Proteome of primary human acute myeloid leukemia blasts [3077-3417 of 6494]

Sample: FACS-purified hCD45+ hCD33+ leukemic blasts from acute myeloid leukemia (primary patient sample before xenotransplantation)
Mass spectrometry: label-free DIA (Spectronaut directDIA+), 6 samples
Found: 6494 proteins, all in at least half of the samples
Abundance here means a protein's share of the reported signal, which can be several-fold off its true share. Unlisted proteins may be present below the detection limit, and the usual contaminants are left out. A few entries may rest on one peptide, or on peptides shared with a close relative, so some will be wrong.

3077. MRPL55 [35 ppm]
3078. IRF3 [35 ppm]
3079. RTN2 [35 ppm]
3080. CREG1 [35 ppm]
3081. ACSM3 [35 ppm]
3082. TRAPPC1 [35 ppm, detected in 5 of 6]
3083. RBMXL1 [35 ppm]
3084. PDLIM2 [35 ppm]
3085. BCL11A [35 ppm]
3086. POLD3 [34 ppm]
3087. NPRL3 [34 ppm]
3088. HPF1 [34 ppm]
3089. NUCKS1 [34 ppm]
3090. ANKHD1 [34 ppm]
3091. FASTKD1 [34 ppm]
3092. COMMD5 [34 ppm]
3093. TAF6L [34 ppm]
3094. GSTZ1 [34 ppm]
3095. ATXN3 [34 ppm]
3096. OMA1 [34 ppm]
3097. MAPK8 [34 ppm]
3098. PRIM2 [34 ppm]
3099. USP3 [34 ppm]
3100. PDF [34 ppm, detected in 5 of 6]
3101. RFX5 [34 ppm]
3102. ARFGAP3 [34 ppm]
3103. POFUT2 [34 ppm]
3104. PPTC7 [34 ppm]
3105. MRPL23 [34 ppm]
3106. NCOR2 [34 ppm]
3107. SLC25A29 [34 ppm, detected in 5 of 6]
3108. TSG101 [34 ppm]
3109. ANAPC7 [34 ppm]
3110. MAP3K5 [34 ppm]
3111. ZNF445 [34 ppm, detected in 3 of 6]
3112. NHLRC2 [34 ppm]
3113. CTNNBL1 [34 ppm]
3114. PON2 [34 ppm, detected in 5 of 6]
3115. PCGF1 [34 ppm]
3116. CEBPA [34 ppm]
3117. RB1 [34 ppm]
3118. LRRC8D [34 ppm]
3119. TRADD [34 ppm]
3120. ORC4 [34 ppm]
3121. MFSD3 [34 ppm]
3122. DENND10 [34 ppm]
3123. AP1S1 [34 ppm]
3124. UTP18 [34 ppm]
3125. ENG [34 ppm]
3126. ZBTB40 [34 ppm]
3127. TAF3 [34 ppm]
3128. PPP4R2 [34 ppm]
3129. CYP7B1 [34 ppm]
3130. DHX35 [34 ppm]
3131. GPSM1 [34 ppm]
3132. MAP3K4 [34 ppm]
3133. UBFD1 [34 ppm]
3134. DAXX [34 ppm]
3135. ADAM17 [33 ppm]
3136. WRAP53 [33 ppm]
3137. OTULIN [33 ppm]
3138. EXOC1 [33 ppm]
3139. YIPF3 [33 ppm, detected in 5 of 6]
3140. PTTG1IP [33 ppm]
3141. UPF2 [33 ppm]
3142. AMBRA1 [33 ppm]
3143. PTK7 [33 ppm, detected in 5 of 6]
3144. NCOA7 [33 ppm]
3145. STX16 [33 ppm]
3146. Chmp1a [33 ppm]
3147. MAF1 [33 ppm]
3148. PPP4R1 [33 ppm]
3149. HSD17B7 [33 ppm]
3150. GTF2F2 [33 ppm]
3151. TRIM56 [33 ppm]
3152. TBC1D13 [33 ppm]
3153. FADS2 [33 ppm]
3154. AAMP [33 ppm]
3155. ANXA3 [33 ppm]
3156. MRPL35 [33 ppm]
3157. PDP1 [33 ppm]
3158. UBTF [33 ppm]
3159. WBP2 [33 ppm, detected in 5 of 6]
3160. PITPNM1 [33 ppm]
3161. NISCH [33 ppm]
3162. SLC30A5 [33 ppm]
3163. TAMM41 [33 ppm]
3164. STIM1 [33 ppm]
3165. TTN [33 ppm]
3166. SP3 [33 ppm, detected in 5 of 6]
3167. SEC11C [33 ppm]
3168. UFSP2 [33 ppm]
3169. VAC14 [33 ppm]
3170. GTF2H4 [33 ppm]
3171. REL [33 ppm]
3172. NUDT18 [33 ppm]
3173. Zdhhc17 [33 ppm]
3174. SACM1L [33 ppm]
3175. CUL2 [33 ppm]
3176. GON4L [33 ppm, detected in 5 of 6]
3177. HNRNPH1 [33 ppm]
3178. PSTPIP1 [33 ppm]
3179. XAB2 [33 ppm]
3180. CNOT8 [33 ppm]
3181. CEP135 [33 ppm]
3182. TTC1 [33 ppm]
3183. UBR7 [33 ppm]
3184. FIP1L1 [33 ppm]
3185. TAP2 [33 ppm]
3186. LAMTOR2 [33 ppm]
3187. NKRF [32 ppm]
3188. ADAP1 [32 ppm]
3189. FAM118B [32 ppm]
3190. POR [32 ppm]
3191. POP7 [32 ppm]
3192. INTS6 [32 ppm]
3193. RBM7 [32 ppm]
3194. NADK [32 ppm, detected in 5 of 6]
3195. DDX42 [32 ppm]
3196. EPM2AIP1 [32 ppm]
3197. STXBP5 [32 ppm]
3198. PLEKHO2 [32 ppm]
3199. Pole3 [32 ppm]
3200. YEATS4 [32 ppm]
3201. Sar1b [32 ppm]
3202. DDX55 [32 ppm]
3203. RRM2 [32 ppm]
3204. USP12/USP46 [32 ppm]
3205. MPHOSPH10 [32 ppm]
3206. EHBP1L1 [32 ppm]
3207. GNL2 [32 ppm]
3208. TRIM58 [32 ppm, detected in 5 of 6]
3209. CSK [32 ppm]
3210. YBX3 [32 ppm]
3211. RIF1 [32 ppm]
3212. SCAF1 [32 ppm]
3213. GET1 [32 ppm]
3214. THAP11 [32 ppm]
3215. NIPSNAP3B [32 ppm, detected in 5 of 6]
3216. PRKD2 [32 ppm]
3217. CHST14 [32 ppm]
3218. NR3C1 [32 ppm]
3219. PPIL2 [32 ppm]
3220. MAGT1 [32 ppm]
3221. FAM120B [32 ppm]
3222. OTULINL [32 ppm, detected in 3 of 6]
3223. PNO1 [32 ppm]
3224. FN3KRP [32 ppm]
3225. BPI [32 ppm, detected in 5 of 6]
3226. ACSL4 [32 ppm]
3227. AKAP9 [32 ppm]
3228. SLC27A1 [32 ppm]
3229. VPS11 [32 ppm]
3230. AGAP2 [32 ppm]
3231. ACY1 [32 ppm]
3232. SRSF10 [32 ppm]
3233. NLRC3 [32 ppm]
3234. ELP6 [32 ppm]
3235. WDR45 [32 ppm]
3236. GLMN [32 ppm]
3237. NT5DC2 [32 ppm]
3238. ACP3 [32 ppm]
3239. TDP2 [32 ppm]
3240. ADCY7 [32 ppm]
3241. CASP3 [32 ppm]
3242. WDR37 [32 ppm]
3243. GGA2 [32 ppm, detected in 3 of 6]
3244. NDC1 [32 ppm]
3245. THUMPD3 [32 ppm]
3246. CHMP2A [32 ppm]
3247. FGR [32 ppm, detected in 5 of 6]
3248. RASGRP4 [32 ppm]
3249. ATP6V0A2 [32 ppm]
3250. SF3A2 [32 ppm]
3251. LZTFL1 [32 ppm]
3252. PLA2G15 [32 ppm]
3253. NAA25 [32 ppm]
3254. DMAC2L [32 ppm]
3255. TRIM26 [32 ppm]
3256. FCGRT [32 ppm, detected in 3 of 6]
3257. Afm [32 ppm]
3258. MRPL28 [32 ppm]
3259. FBXL20 [32 ppm]
3260. ITPRIP [31 ppm]
3261. DNAAF5 [31 ppm]
3262. VWA5A [31 ppm]
3263. TMBIM1 [31 ppm]
3264. PBRM1 [31 ppm]
3265. IMPA2 [31 ppm]
3266. BPHL [31 ppm]
3267. MTHFD2 [31 ppm]
3268. HEXIM1 [31 ppm]
3269. SMARCE1 [31 ppm]
3270. FAAH [31 ppm, detected in 5 of 6]
3271. ASH2L [31 ppm]
3272. RBM33 [31 ppm]
3273. ERCC4 [31 ppm]
3274. DEGS1 [31 ppm]
3275. NDUFA2 [31 ppm]
3276. PFKFB3 [31 ppm]
3277. ITSN2 [31 ppm]
3278. ORC5 [31 ppm]
3279. TCERG1 [31 ppm]
3280. VPS53 [31 ppm]
3281. UTP11 [31 ppm]
3282. L2HGDH [31 ppm]
3283. NME6 [31 ppm]
3284. NIPBL [31 ppm]
3285. GPATCH1 [31 ppm]
3286. BAZ2A [31 ppm]
3287. HVCN1 [31 ppm]
3288. STK4 [31 ppm]
3289. STK38L [31 ppm]
3290. SGF29 [31 ppm]
3291. ARID1B [31 ppm]
3292. CDK11B [31 ppm]
3293. CKLF [31 ppm, detected in 5 of 6]
3294. SMN1 [31 ppm]
3295. MRC1 [31 ppm]
3296. POLR3F [31 ppm]
3297. GPS2 [31 ppm]
3298. SET [31 ppm]
3299. PPIF [31 ppm]
3300. SETD1A [31 ppm]
3301. RIOK3 [31 ppm]
3302. CC2D1A [31 ppm]
3303. RBBP9 [31 ppm]
3304. SMAD2 [31 ppm]
3305. BCAS3 [31 ppm]
3306. CLNS1A [31 ppm]
3307. DUS1L [31 ppm]
3308. METTL3 [31 ppm]
3309. NME7 [31 ppm]
3310. TUBA1C [31 ppm]
3311. LPGAT1 [31 ppm]
3312. ZDHHC20 [31 ppm]
3313. DOK2 [31 ppm]
3314. SNRNP200 [31 ppm]
3315. MAN2A1 [31 ppm]
3316. CHD1 [30 ppm]
3317. NKAP [30 ppm]
3318. SRCAP [30 ppm]
3319. EMSY [30 ppm]
3320. DHPS [30 ppm]
3321. LGALS8 [30 ppm]
3322. METTL13 [30 ppm]
3323. CHMP1B [30 ppm]
3324. KSR1 [30 ppm, detected in 3 of 6]
3325. HINT2 [30 ppm]
3326. NLE1 [30 ppm]
3327. BCL2L1 [30 ppm]
3328. REXO2 [30 ppm]
3329. B4GALT1 [30 ppm]
3330. Rab6b [30 ppm]
3331. TM9SF4 [30 ppm]
3332. VCPIP1 [30 ppm]
3333. PARL [30 ppm]
3334. GFPT1 [30 ppm]
3335. CLINT1 [30 ppm]
3336. LLPH [30 ppm]
3337. FKBP8 [30 ppm]
3338. PPWD1 [30 ppm]
3339. SNRNP40 [30 ppm]
3340. GCFC2 [30 ppm]
3341. WDR75 [30 ppm]
3342. JMJD6 [30 ppm]
3343. MED1 [30 ppm]
3344. GALT [30 ppm]
3345. Kat5 [30 ppm]
3346. INF2 [30 ppm]
3347. ABCC1 [30 ppm]
3348. GNA15 [30 ppm]
3349. CLIC2 [30 ppm, detected in 5 of 6]
3350. Aida [30 ppm]
3351. BYSL [30 ppm]
3352. Rmnd5a [30 ppm]
3353. MICU2 [30 ppm]
3354. EBAG9 [30 ppm, detected in 5 of 6]
3355. CYP51A1 [30 ppm]
3356. ITPR1 [30 ppm]
3357. ADRM1 [30 ppm]
3358. MED18 [30 ppm]
3359. PRAF2 [30 ppm, detected in 5 of 6]
3360. PRCC [29 ppm]
3361. GRB2 [29 ppm]
3362. TRIM16 [29 ppm]
3363. Spin1 [29 ppm]
3364. POM121C [29 ppm]
3365. STK38 [29 ppm]
3366. TIMP1 [29 ppm]
3367. CHPF2 [29 ppm]
3368. FAM162A [29 ppm]
3369. PAXBP1 [29 ppm]
3370. DHFR [29 ppm]
3371. PARP9 [29 ppm]
3372. ANO6 [29 ppm]
3373. PHKA2 [29 ppm]
3374. ZNFX1 [29 ppm]
3375. NAXE [29 ppm]
3376. STK17B [29 ppm]
3377. CCDC88B [29 ppm]
3378. SERPINB2 [29 ppm]
3379. Rsrc2 [29 ppm]
3380. DGKZ [29 ppm]
3381. NOC3L [29 ppm]
3382. NR2C2AP [29 ppm]
3383. SORL1 [29 ppm]
3384. Elob [29 ppm]
3385. RNGTT [29 ppm]
3386. RAB4A [29 ppm]
3387. DNAAF10 [29 ppm]
3388. MPHOSPH8 [29 ppm]
3389. RAB35 [29 ppm]
3390. ATP6V1F [29 ppm]
3391. SLC41A3 [29 ppm]
3392. BIN1 [29 ppm]
3393. RBBP5 [29 ppm]
3394. YWHAH [29 ppm]
3395. VRK2 [29 ppm]
3396. STX8 [29 ppm]
3397. NUDT16L1 [29 ppm]
3398. MRPS21 [29 ppm]
3399. HECTD3 [29 ppm]
3400. TXNDC12 [29 ppm]
3401. SEC63 [29 ppm]
3402. USP9X [29 ppm]
3403. MMAA [29 ppm]
3404. FCHO1 [29 ppm]
3405. AP5B1 [29 ppm]
3406. LARP4B [29 ppm]
3407. WIZ [29 ppm]
3408. MRPL50 [29 ppm]
3409. FKBP15 [29 ppm]
3410. DDX49 [29 ppm]
3411. TEFM [29 ppm]
3412. Sesn1 [29 ppm]
3413. RFLNB [29 ppm]
3414. CORO1C [29 ppm]
3415. TAF6 [29 ppm]
3416. Tle5 [29 ppm]
3417. HLA-DPA1 [29 ppm, detected in 5 of 6]